## Lrg1 (Leucine-rich HEV glycoprotein) in Mus musculus

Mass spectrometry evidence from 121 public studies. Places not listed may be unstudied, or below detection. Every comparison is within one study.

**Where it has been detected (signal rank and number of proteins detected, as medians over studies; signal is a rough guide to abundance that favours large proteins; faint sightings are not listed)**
blood plasma (Mus musculus with Candida albicans) | no. 17 of 450 (1 study)
blood plasma | no. 81 of 390 (8 studies, middle half 70 to 99)
afferent mesenteric lymph | no. 79 of 330 (1 study)
efferent mesenteric lymph | no. 89 of 350 (1 study)
cerebrospinal fluid | no. 210 of 1800 (5 studies, 51 to 230)
femur | no. 420 of 6200 (1 study)
pelvis | no. 440 of 6100 (1 study)
bone marrow myeloid cells | no. 97 of 300 (1 study)
forearm bone | no. 490 of 6400 (1 study)
peritoneal fluid | no. 87 of 160 (1 study)
bronchoalveolar lavage fluid | no. 110 of 250 (2 studies, 83 to 130)
gonadal white adipocytes | no. 660 of 7600 (1 study)
synovial fluid | no. 340 of 2000 (1 study)
calvaria | no. 560 of 4600 (1 study)
feces (microbial community with Mus musculus) | no. 260 of 750 (1 study)
gonadal white adipose tissue | no. 420 of 1000 (1 study)
left atrium | no. 960 of 5500 (1 study)
cecal submucosal edema | no. 640 of 2100 (1 study)
orthotopic ovarian tumor | no. 430 of 930 (1 study)
heart infarct border zone | no. 780 of 2900 (1 study)
right atrium | no. 1100 of 5500 (1 study)
bone marrow neutrophils | no. 990 of 3800 (2 studies, 860 to 1100)
Hoxb8-derived neutrophils | no. 1000 of 3900 (1 study)
bone marrow | no. 860 of 2600 (3 studies, 810 to 880)
lung | no. 1500 of 6300 (7 studies, 550 to 2600)
left ventricle | no. 1400 of 4900 (2 studies, 1200 to 1600)
right ventricle | no. 1400 of 5000 (2 studies, 1400 to 1500)
kidney cortex | no. 860 of 1800 (1 study)
pancreatic ductal adenocarcinoma xenograft (Homo sapiens with Mus musculus) | no. 1100 of 2800 (1 study)
abscess interface (Mus musculus with Staphylococcus aureus) | no. 970 of 2200 (1 study)
lung neutrophils | no. 1400 of 4000 (2 studies, 660 to 2100)
colon | no. 1300 of 3400 (3 studies, 820 to 2000)
aorta | no. 1500 of 3100 (2 studies, 790 to 2100)
skin | no. 1400 of 2700 (3 studies, 530 to 4800)
liver | no. 2100 of 5700 (24 studies, middle half 1500 to 4100)
peritoneal macrophages | no. 2300 of 6800 (1 study)
thoracic aorta | no. 2500 of 7900 (1 study)
lineage-negative bone marrow cells | no. 1800 of 4000 (1 study)
soleus muscle | no. 1800 of 3900 (2 studies, 1500 to 2200)
heart | no. 1800 of 3900 (13 studies, middle half 1300 to 2400)
skeletal muscle | no. 2000 of 4200 (4 studies, 1000 to 3400)
pancreas | no. 2900 of 7900 (1 study)
tibialis anterior muscle | no. 1700 of 2800 (1 study)
kidney | no. 2300 of 4300 (5 studies, 850 to 7200)
adipose tissue | no. 2800 of 6500 (1 study)
rectus femoris muscle | no. 1800 of 2700 (1 study)
brown adipose tissue | no. 2200 of 4000 (2 studies, 1900 to 2500)
gastrocnemius muscle | no. 2400 of 4700 (2 studies, 2200 to 2700)
stomach | no. 3200 of 7700 (1 study)
ileum | no. 3200 of 6100 (1 study)
spleen | no. 3700 of 8300 (3 studies, 3500 to 4800)
proximal colon | no. 3200 of 5900 (1 study)
preosteoclasts | no. 3100 of 5600 (1 study)
intestine | no. 3700 of 7800 (2 studies, 3600 to 3900)
sperm | no. 2700 of 4000 (2 studies, 1800 to 3700)
peritoneal exudate cells | no. 3100 of 4700 (1 study)
distal colon | no. 3500 of 6000 (1 study)
blood myeloid cells | no. 3700 of 6000 (1 study)
testis | no. 4000 of 7100 (2 studies, 2500 to 5600)
intestinal epithelial cells | no. 4400 of 7300 (1 study)

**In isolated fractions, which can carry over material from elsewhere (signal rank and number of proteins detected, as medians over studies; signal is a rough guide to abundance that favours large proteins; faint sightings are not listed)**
bone marrow neutrophils, neutrophil extracellular traps (Mus musculus with SFTS virus) | no. 96 of 4200 (1 study)
bone marrow neutrophils, neutrophil extracellular traps | no. 150 of 4600 (1 study)
gonadal white adipocytes, culture medium | no. 220 of 6900 (1 study)
blood serum, HDL | no. 87 of 610 (1 study)
blood serum, VLDL | no. 130 of 960 (1 study)
reprogrammed hepatocytes, culture medium | no. 200 of 1700 (1 study)
bone marrow c-Kit+ cells, culture medium | no. 190 of 1000 (1 study)

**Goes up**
aorta of Ldlr-deficient mice | high-fat diet vs regular chow diet, 6 months | 1.9-fold (n=4)
blood plasma of C57BL/6J wild-type mice | Candida albicans infection vs naive, in wild-type mice | 17-fold (n=6)
blood plasma of TCRα-deficient mice | Candida albicans infection vs naive, in TCRα-deficient mice | 4.5-fold (n=6)
blood plasma of 8-week-old C57BL/6J wild-type mice | yeast infection (72 h) vs naive, in wild-type mice | 18-fold (n=6)
blood plasma of 8-week-old TCRα-knockout mice | yeast infection (72 h) vs naive, in TCRα-knockout mice | 4.5-fold (n=6)
blood plasma of haptoglobin-knockout mice | 5 days after Trypanosoma brucei brucei infection vs before infection, in haptoglobin-knockout mice | 2.5-fold (n=4)
blood plasma of C57BL/6 (Black) mice | 12 days after Trypanosoma brucei brucei infection vs before infection, in control Black mice | 2.6-fold (n=3)
blood plasma of haptoglobin-knockout mice | 12 days after Trypanosoma brucei brucei infection vs before infection, in haptoglobin-knockout mice | 2-fold (n=3)
blood serum of adult male C57BL/6JCrl mice | adenine-induced chronic kidney disease vs control diet, both vehicle-treated | 1.8-fold (n=5)
tibial bone marrow of adult male C57BL/6JCrl mice | adenine-induced chronic kidney disease vs control diet, both vehicle-treated | 1.9-fold (n=5)
bronchoalveolar lavage fluid of mice after intratracheal instillation | carbon black (162 µg, day 1) vs vehicle control | 1.9-fold (n=3)
FFPE colon tissue of mice | DSS colitis vs untreated | quantified only in DSS (n=3)
tibial cortical bone of adult male C57BL/6JCrl mice with bone marrow removed | adenine-induced chronic kidney disease vs control diet, both vehicle-treated | 2.4-fold (n=5)
distal colon of mice | treated vs untreated | 6.4-fold (n=8)
hearts of mice | AAV wild-type Rbm20 vs PBS, in wild-type mice | 1.6-fold (n=4)
neutrophils differentiated from mouse Hoxb8 cells for 4 days vs mouse Hoxb8 cell-derived progenitors, before differentiation | day 4 neutrophils vs day 0 progenitors, control cells | quantified only in d4 control (n=3)
ileum of mice | treated vs untreated | 3.2-fold (n=8)
intestinal epithelial cells isolated from the colon of mice | wild-type Citrobacter rodentium infection vs uninfected | 3.8-fold (n=2)
kidney of adult mice | unilateral ureteral obstruction vs sham operation | 19-fold (n=5)
kidney of C57BL/6J mice | 4 weeks vs 1 week of age | 1.7-fold (n=10)
liver of mice | CDAHFD vs regular chow | 1.6-fold (n=6)
livers of adult female mice after 24 h fasting | hepatocyte Tsc1 knockout with RagA GTP vs wild type | 1.5-fold (n=4)
whole lung of C57BL/6 mice | old (24 months) vs young (3 months) | quantified only in old (n=4)
lung of adult male C57BL/6 mice | LPS vs saline control | 6.4-fold (n=3)
lung of adult male C57BL/6 mice | LPS plus insulin vs saline control | 7.9-fold (n=3)
pancreas of mice | cerulein-induced acute pancreatitis vs sham | 5.1-fold (n=6)
proximal colon of mice | treated vs untreated | 8-fold (n=8)

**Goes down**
adipocyte-derived extracellular vesicles from epididymal white adipose tissue of male C57BL/6J mice, isolated by ultracentrifugation | obese vs lean mice, ultracentrifugation-isolated AdEVs | 3-fold (n=4)
liver of mice fed a choline-deficient, L-amino acid-defined, high-fat diet | CGI-58 ASO vs control ASO, both on CDAHFD | 1.6-fold (n=6)
livers of adult female mice after 24 h fasting | hepatocyte Tsc1 knockout vs wild type | 1.6-fold (n=4)
right ventricle of adult mice | chronic hypoxia vs standard chow diet (normoxia) | 1.8-fold (n=4)

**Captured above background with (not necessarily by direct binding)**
pull-downs with avidin beads from mouse liver lysate | RACK2 pull-down vs beads without RACK2 | 39-fold (n=2)
anti-FLAG pull-downs from testis nuclear extracts of adult mice | Flag-EZH1 pull-down vs untagged control | quantified only in EZH1-Flag (n=3)

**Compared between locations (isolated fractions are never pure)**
Mus musculus | abscess vs cortex, 4 days post infection | 3.1-fold lower (n=3)
heart tissue of mice | left atrium vs left ventricle | 2.6-fold higher (n=3)
heart tissue of mice | right atrium vs right ventricle | 1.9-fold higher (n=3)